Title: tif2c translation initiation factor aIF-2 gamma subunit, Haloferax volcanii

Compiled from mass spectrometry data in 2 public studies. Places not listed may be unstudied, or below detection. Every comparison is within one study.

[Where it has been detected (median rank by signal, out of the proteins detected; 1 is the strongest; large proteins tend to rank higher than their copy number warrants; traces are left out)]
* cultured cells	#62 of 2200 (1 study)

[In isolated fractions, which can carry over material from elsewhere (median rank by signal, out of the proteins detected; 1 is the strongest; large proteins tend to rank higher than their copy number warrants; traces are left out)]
* cultured cells, soluble fraction	#92 of 2200 (1 study)
* cultured cells, membranes	#210 of 2200 (1 study)